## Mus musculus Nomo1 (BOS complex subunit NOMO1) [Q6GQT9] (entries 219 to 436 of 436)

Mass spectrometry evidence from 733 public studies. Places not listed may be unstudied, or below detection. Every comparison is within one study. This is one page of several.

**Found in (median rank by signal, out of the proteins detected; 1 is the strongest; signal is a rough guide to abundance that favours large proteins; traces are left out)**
- bone marrow [#1500 of 4400 (4 studies, 1400 to 2300)]
- macrophages [#1700 of 5500 (2 studies, 1300 to 2100)]
- CD8+ T cells [#1900 of 6700 (12 studies, middle half 1300 to 2700)]
- spleen [#1800 of 6300 (12 studies, middle half 1600 to 2300)]
- striatum [#1700 of 5400 (6 studies, 950 to 3500)]
- peritoneal mast cells [#1600 of 4700 (1 study)]
- medial prefrontal cortex [#1100 of 2400 (1 study)]
- kidney cortex [#980 of 1800 (1 study)]
- rectus femoris muscle [#1200 of 2700 (1 study)]
- circle of Willis [#1500 of 4000 (1 study)]
- neural stem cells [#1400 of 3600 (4 studies, 570 to 2100)]
- triceps brachii muscle [#1000 of 2000 (1 study)]
- Hepa 1-6 cells [#2100 of 7800 (1 study)]
- left ventricle [#1600 of 4800 (5 studies, 1300 to 2100)]
- cerebral cortex [#1700 of 5000 (13 studies, middle half 1200 to 1900)]
- RAW264.7 cells (Mus musculus with Streptococcus suis) [#1300 of 2800 (1 study)]
- aorta [#1600 of 4400 (3 studies, 1300 to 1700)]
- Hoxb8 progenitor cells [#1600 of 4800 (1 study)]
- dentate gyrus [#1500 of 3800 (2 studies, 1300 to 1700)]
- morula [#1600 of 4300 (2 studies)]
- small cell lung cancer cells [#1900 of 5700 (1 study)]
- lung adenocarcinoma cells [#1800 of 5500 (1 study)]
- B cells [#1900 of 6000 (3 studies, 1100 to 2700)]
- hippocampus [#1700 of 4500 (34 studies, middle half 1400 to 1900)]
- flexor digitorum brevis muscle [#1000 of 1700 (1 study)]
- pancreatic cancer organoids [#1800 of 5100 (1 study)]
- muscle-tendon junction [#1400 of 3400 (1 study)]
- spleen B cells [#1900 of 5900 (2 studies, 1800 to 2000)]
- abscess interface (Mus musculus with Staphylococcus aureus) [#1200 of 2200 (1 study)]
- RIL-175 cells [#1100 of 1900 (1 study)]
- splenic red pulp macrophages [#2000 of 6400 (1 study)]
- lung tumor-derived cells [#1100 of 1800 (1 study)]
- colon [#1600 of 3900 (9 studies, middle half 1400 to 1700)]
- peritoneal exudate cells [#1800 of 4700 (1 study)]
- cerebellum [#1900 of 5500 (7 studies, 1300 to 2200)]
- hypothalamus [#2000 of 6300 (5 studies, 1800 to 2600)]
- oocytes and preimplantation embryos [#1300 of 2600 (1 study)]
- peritoneal macrophages [#2100 of 6800 (1 study)]
- pre-B cells [#1400 of 3100 (1 study)]
- sperm [#1700 of 4200 (3 studies, 280 to 1800)]
- skeletal muscle [#1600 of 3600 (13 studies, middle half 1000 to 1700)]
- naive CD4+ T cells [#1700 of 4200 (2 studies, 1500 to 1800)]
- kidney (Mus musculus with Mouse kidney parvovirus) [#1200 of 2100 (1 study)]
- gastrocnemius muscle [#1600 of 3800 (4 studies, 1500 to 1700)]
- cortex [#1900 of 5400 (2 studies, 1700 to 2200)]
- type II pneumocytes [#1100 of 1600 (1 study)]
- natural killer cells [#1800 of 4600 (2 studies, 1700 to 2000)]
- brainstem [#1900 of 5000 (2 studies, 1400 to 2400)]
- kidney abscess (Mus musculus with Staphylococcus aureus) [#1300 of 2100 (1 study)]
- pelvis [#2100 of 6100 (1 study)]
- Pfa1 embryonic fibroblasts [#1400 of 2800 (1 study)]
- heart [#1800 of 4200 (24 studies, middle half 1200 to 2100)]
- colon absorptive progenitor cells [#1100 of 1600 (1 study)]
- CD4+ T cells [#2300 of 7100 (6 studies, 950 to 3300)]
- dentate gyrus granule cell layer [#1700 of 3700 (1 study)]
- sciatic nerve [#2300 of 6400 (5 studies, 390 to 2600)]
- synovial fluid cells [#1600 of 3100 (1 study)]
- CT26 cells [#1300 of 2100 (1 study)]
- calvaria [#2000 of 4600 (1 study)]
- quadriceps muscle [#1600 of 3100 (3 studies, 1100 to 1900)]
- forearm bone [#2300 of 6400 (1 study)]
- skin [#1500 of 2700 (3 studies, 1500 to 2100)]
- heart infarct border zone [#1600 of 2900 (1 study)]
- ventral tegmental area [#1700 of 3200 (1 study)]
- neuroblastoma tumor [#2700 of 8200 (2 studies, 1700 to 3700)]
- bone marrow pro/pre-B cells [#1900 of 4200 (1 study)]
- femur [#2400 of 6200 (1 study)]
- corpus callosum [#2200 of 5100 (2 studies, 2000 to 2300)]
- back skin [#1800 of 3600 (1 study)]
- BMA3.1A7 cells [#2300 of 5500 (1 study)]
- 3T3-L1 adipocytes [#1700 of 3000 (1 study)]
- tibialis anterior muscle [#1700 of 3000 (1 study)]
- forepaw [#1900 of 3500 (1 study)]
- soleus muscle [#2200 of 4800 (5 studies, 1100 to 2400)]
- spinal cord [#1800 of 3300 (3 studies, 1700 to 2100)]
- olfactory bulb [#1800 of 3200 (2 studies, 1200 to 2400)]
- bone marrow-derived macrophages (Mus musculus with Mycobacterium avium) [#1500 of 2100 (1 study)]
- activated splenocytes [#2300 of 5000 (1 study)]
- aortic root [#1600 of 2400 (1 study)]
- naive CD8+ T cells [#2400 of 4700 (2 studies, 2300 to 2500)]
- prostate [#2000 of 3100 (2 studies)]
- neocortex [#2600 of 5100 (1 study)]
- marginal zone B cells [#2700 of 4900 (1 study)]
- splenic marginal zone B cells [#2700 of 4900 (1 study)]
- frontal cortex [#2700 of 4200 (1 study)]
- midbrain [#3600 of 5100 (1 study)]
- hippocampal graft (Homo sapiens with Mus musculus) [#4900 of 7600 (1 study)]

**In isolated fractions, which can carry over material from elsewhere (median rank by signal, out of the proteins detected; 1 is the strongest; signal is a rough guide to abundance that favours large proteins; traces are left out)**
- E0771 LM2 cells, plasma membrane [#48 of 3300 (1 study)]
- intestine, integral membranes [#49 of 1900 (1 study)]
- kidney, integral membranes [#68 of 1700 (1 study)]
- spleen, integral membranes [#93 of 2200 (1 study)]
- embryonic stem cells, cell surface [#83 of 1000 (1 study)]
- lung, integral membranes [#130 of 2200 (1 study)]
- placenta, extracellular vesicles [#120 of 1200 (1 study)]
- urinary bladder, integral membranes [#160 of 1800 (1 study)]
- intestinal organoids, mitochondria [#190 of 2700 (1 study)]
- J774 macrophages, light membranes [#210 of 3100 (1 study)]
- brain, membranes [#250 of 3900 (3 studies, 160 to 890)]
- bone marrow, membranes [#380 of 8500 (1 study)]
- adipocytes, extracellular vesicles [#200 of 1800 (1 study)]
- embryonic fibroblasts, membranes [#300 of 3700 (1 study)]
- kidney, extracted fraction [#260 of 2300 (1 study)]
- primary hepatocytes, insoluble fraction [#270 of 2200 (1 study)]
- brain, pericentric heterochromatin [#330 of 2800 (1 study)]
- M1 myeloid leukemia cells, cell surface [#200 of 990 (1 study)]
- forebrain, integral membranes [#280 of 1900 (1 study)]
- mesothelial cells, membranes [#510 of 6000 (1 study)]
- retina photoreceptor segments, photoreceptor segments [#370 of 3000 (1 study)]
- heart, membranes [#470 of 4900 (1 study)]
- brain, extracellular vesicles [#310 of 2100 (1 study)]
- lung, extracellular vesicles [#350 of 2600 (1 study)]
- pancreas, soluble fraction [#450 of 4000 (1 study)]
- skeletal muscle, integral membranes [#240 of 1100 (1 study)]
- retina, membranes [#460 of 4200 (1 study)]
- primary myoblasts, cytoplasm [#440 of 3800 (1 study)]
- brown adipose tissue, mitochondria [#530 of 4300 (1 study)]
- neocortex, polysomes [#370 of 2000 (1 study)]
- retina outer nuclear layer, outer nuclear layer [#470 of 3200 (1 study)]
- GT1-7 cells, light organelle pellet [#500 of 3500 (1 study)]
- liver, mitochondria [#420 of 2400 (3 studies, 320 to 560)]
- brain, nucleus [#480 of 3100 (1 study)]
- brain, synaptic vesicles [#520 of 3100 (1 study)]
- cerebral cortex, synaptoneurosomes [#900 of 8600 (1 study)]
- liver, cytoplasm [#800 of 6600 (1 study)]
- liver, post-nuclear supernatant [#620 of 3800 (1 study)]
- gastrocnemius muscle, soluble fraction [#660 of 4300 (1 study)]
- small intestinal epithelial cells, membranes [#850 of 6400 (1 study)]
- GT1-7 cells, mitochondria [#660 of 3400 (1 study)]
- pluripotent stem cells, chromatin [#870 of 5600 (1 study)]
- hippocampus, synaptosomes [#810 of 4800 (3 studies, 540 to 1800)]
- heart left ventricle, soluble fraction [#780 of 3800 (1 study)]
- C2C12 cells, cytoplasm [#1100 of 6900 (1 study)]
- bone marrow-derived macrophages, phagosomes [#590 of 2100 (1 study)]
- RAW264.7 cells, phagosomes [#740 of 2800 (1 study)]
- cerebral cortex, synaptosomes [#1200 of 6400 (2 studies, 430 to 1900)]
- liver, membranes [#890 of 3500 (1 study)]
- inferior colliculus, synaptosome-enriched P2 fraction [#1100 of 4700 (1 study)]
- liver, nuclear extract [#1300 of 6500 (1 study)]
- brain and spinal cord, myelin [#1100 of 4400 (1 study)]
- hepatic stellate cells, membranes [#1100 of 3900 (1 study)]
- brain microvessels, microvascular fragments [#1700 of 9100 (1 study)]
- stem cells, chromatin [#1300 of 4600 (1 study)]
- cortical neuron soma, soma [#1500 of 5800 (1 study)]
- gonadal white adipocytes, culture medium [#1700 of 6900 (1 study)]
- kidney, nuclear extract [#1800 of 7200 (1 study)]
- striatum, synaptosomes [#2300 of 7800 (1 study)]

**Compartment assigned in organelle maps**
- endoplasmic reticulum [cortical neurons, primary neurons]
- endoplasmic reticulum and golgi apparatus [E14TG2a cells]

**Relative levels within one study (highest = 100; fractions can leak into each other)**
- kidney 100, lung 89, thymus 16, spleen 6
- brain pericentric heterochromatin 100, brain nucleus 37, liver pericentric heterochromatin 16, liver nucleus 5
- kidney 100, liver 91, brain 55
- gonadal adipose tissue 100, subcutaneous white adipose tissue 89, kidney 82, liver 81, down to heart 38
- dorsal root ganglion 100, paw skin 35, dorsal spinal cord 32, sciatic nerve 23
- fractions of neural stem cells: nucleus 100, whole 83, cytosol 19
- fractions of 4T1 cells: motile vesicles 100, 2800 g pellet 55, blebbisomes 27, large extracellular vesicles 11, down to small extracellular vesicles 1

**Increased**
- LPS + IL-4 stimulation vs naive, in primary B cells from mouse lymph nodes, activated in culture: 2.8x (n=3)
- activated vs naive, in primary B cells from mouse lymph nodes: 2.2x (n=3)
- LPS and IL-4 (24 h) vs naive, in CD19+ B cells sorted from lymph nodes of adult C57BL/6 mice: 2.1x (n=3)
- anti-CD40 (40 h) vs naive, in B cells purified from lymph nodes of adult C57BL/6 mice: 1.5x (n=3)
- anti-CD40 + IL-4 (40 h) vs naive, in B cells purified from lymph nodes of adult C57BL/6 mice: 2.1x (n=3)
- anti-IgM (40 h) vs naive, in B cells purified from lymph nodes of adult C57BL/6 mice: 2.3x (n=3)
- anti-IgM + anti-CD40 (40 h) vs naive, in B cells purified from lymph nodes of adult C57BL/6 mice: 2.4x (n=3); this study has 2 more such comparisons
- CD3/CD28 activation for 24 h vs non-stimulated, empty vector, in primary CD4+ T cells from mice transduced with an empty vector: 1.9x (n=4)
- CD3/CD28 activation for 48 h vs non-stimulated, empty vector, in primary CD4+ T cells from mice transduced with an empty vector: 2x (n=4)
- CD3/CD28 stimulation for 48 h vs not stimulated, Foxk1 knockout, in CD8+ T cells from wild-type mice: 2x (n=4)
- CYLD-deficient vs wild-type, day 3 of reprogramming, in mouse embryonic fibroblasts and early iPSC colonies during reprogramming with Yamanaka factors: 1.5x (n=3)
- CYLD-deficient vs wild-type, day 4 of reprogramming, in mouse embryonic fibroblasts and early iPSC colonies during reprogramming with Yamanaka factors: 1.5x (n=3)
- hypoxia (10% O2) 48 h vs normoxia, in mouse HL-1 cardiomyocyte cells: 1.7x (n=3)
- day 4 neutrophils vs day 0 progenitors, control cells, in neutrophils differentiated from mouse Hoxb8 cells for 4 days vs mouse Hoxb8 cell-derived progenitors, before differentiation: 1.5x (n=3)
- bleomycin vs saline, in Vcan heterozygous mice, in lung tissue of mice: 1.7x (n=3)
- IgE, IL-4 and IL-33 vs untreated, in cultured primary mouse mast cells: 1.7x (n=4)
- 24 h activation with anti-CD3/CD28 vs resting, young mice, in naive CD4+ T cells purified from spleens of mice: 5.2x (n=3)
- E15.5 vs E14, in neocortex lysate of CD-1 mice: 2.8x (n=3)
- valinomycin vs vehicle, in mouse NIH-3T3 fibroblasts: 2.1x (n=3)
- 24 h 2D culture of primary hepatocytes vs whole liver, in primary hepatocytes isolated from liver of adult male C57BL/6NTac mice and 2D-cultured vs liver of adult male C57BL/6NTac mice: 2.2x (n=8)
- Maea conditional knockout (Vav1-Cre) vs wild type, in sorted blood reticulocytes of mice: 1.8x (n=2)
- zygotene vs leptotene spermatocytes, in sorted male germ cells from mouse testis: 1.7x (n=3)
- glutamatergic neuron-specific Fbxo7 knockout vs wild type, in synaptic membrane fraction from striatum of mice: 1.7x (n=3)

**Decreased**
- trametinib plus nintedanib (3 days) vs untreated, in secreted proteins in concentrated culture supernatant of mouse 9091 pancreatic cancer cells: quantified only in 9091 control (n=3)
- trametinib plus nintedanib (7 days) vs untreated, in secreted proteins in concentrated culture supernatant of mouse 9091 pancreatic cancer cells: quantified only in 9091 control (n=3)
- aged vs postnatal day 25, in brain of mice: 2.2x (n=3)
- ZNG1 mutant vs wild type, both with Beng50, in cultured mouse cells with mutant ZNG1 vs cultured mouse cells with wild-type ZNG1: 1.7x (n=4)
- XO vs XX wild type, in female 1.8 XX mouse embryonic stem cells: 1.5x (n=6)
- Rbm20 P635L knock-in vs wild type, in NP-40 soluble fraction of left ventricles of 14-17 week old mice: 1.3x (n=6)
- unilateral ureteral obstruction vs sham operation, in kidney of adult mice: 2.1x (n=5)
- Slc33a1 knockout with empty vector vs Slc33a1 cDNA add-back, in Slc33a1 knockout KPK mouse lung cancer cells: 1.5x (n=3)
- Apc/Smad4 intestinal cancer cachexia vs wild-type littermates, females, in liver of C57BL/6N-background mice: 1.3x (n=2)
- Apc/Smad4 intestinal cancer cachexia vs wild-type littermates, males, in liver of C57BL/6N-background mice: 1.3x (n=2)
- day 21 vs day 7 of osteogenic differentiation, in matrix vesicles isolated from extracellular matrix of MC3T3-E1 mouse osteoblast cultures: 1.7x (n=3)

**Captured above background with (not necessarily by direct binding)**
- FZD4-BioID pull-down vs GFP-BioID pull-down, in streptavidin pull-downs of V5-FZD4-BioID from mouse bEnd.3 brain endothelial cells vs streptavidin pull-downs of GFP-BioID from mouse bEnd.3 brain endothelial cells: 4.8x (n=2)
- TurboID pull-down vs general negative control, in TurboID streptavidin pull-downs from mouse embryonic fibroblast cells: 3.3x (n=5)
- biotin added vs no biotin, after yeast cell uptake, in streptavidin pull-downs from mouse MuTuDC dendritic cells expressing TurboID-IRAP: quantified only in with biotin (n=4)
- B2 SINE 5' fragment RNA pull-down vs biotin-only pull-down, in sciatic nerve axoplasm of mice, pulled down with biotinylated RNA: 3.1x (n=3)
- B2 SINE 3' fragment RNA pull-down vs biotin-only pull-down, in sciatic nerve axoplasm of mice, pulled down with biotinylated RNA: 2.5x (n=3)

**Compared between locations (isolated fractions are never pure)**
- MoVes vs small EVs, in extracellular vesicles from mouse 4T1 breast cancer cells: 120x higher (n=3)
- MoVes vs large EVs, in extracellular vesicles from mouse 4T1 breast cancer cells: 8x higher (n=3)
- brain capillary fraction vs whole brain lysate, in Mus musculus: 2.6x higher (n=4)
- isolated brain endothelial cells vs full brain tissue, in Mus musculus: 2.9x higher (n=4)
- GFP-positive interneurons vs GFP-negative cells, both sham, in Mus musculus: 1.7x lower (n=6)
- dorsal spinal cord vs dorsal root ganglia, in Mus musculus: 3.1x lower (n=6)
- kidney vs brain, in Mus musculus: 1.5x higher (n=2)
- kidney vs brain, in Mus musculus: 1.8x higher (n=2)
- kidney vs liver, ZT4, in Mus musculus nuclear extract: 1.5x lower (n=3)
- liver vs brain, in Mus musculus: 1.5x higher (n=2)
- liver vs brain, in Mus musculus: 1.6x higher (n=2)
- lung vs liver, in Mus musculus membranes: 3x higher (n=3)
- lung vs liver, ZT7, in Mus musculus nuclear extract: 2.5x lower (n=3)
- nucleus vs cytosol, in mouse neural stem cells: 4.3x higher (n=4)
- pDC vs cDC2, in Mus musculus: 1.7x higher (n=4)
- podocytes vs endothelial cells, in Mus musculus: 1.8x higher (n=5)
- TIS vs parental cell lysate, in Mus musculus T-cell blasts: 5.4x lower (n=3)
- exosomes vs parental cell lysate, in Mus musculus T-cell blasts: 3.4x lower (n=3)
- TIS vs parental cell lysate, in Mus musculus T-cell blasts: 2.2x lower (n=3)
- exosomes vs parental cell lysate, in Mus musculus T-cell blasts: 4x lower (n=3)
- thymus vs spleen, in Mus musculus: 2.1x higher (n=3)

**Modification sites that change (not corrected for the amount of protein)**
- S1123 and/or T1125 and/or Y1129 phosphorylation (Q6GQT9): hepatocyte Lkb1 knockout vs wild type, fasted, in liver of adult male fasted mice with inducible hepatocyte-specific Lkb1 deletion or Cre-negative Lkb1 flox littermate controls: 65x higher (n=4)
- S1196 phosphorylation (Q6GQT9): human ULK1 re-expression vs vector control, both starved in HBSS, in ULK1/ULK2 double knockout mouse embryonic fibroblasts: 2.6x higher (n=5)
- S1197 phosphorylation (Q6GQT9): human ULK1 re-expression vs vector control, both starved in HBSS, in ULK1/ULK2 double knockout mouse embryonic fibroblasts: 3.1x higher (n=5)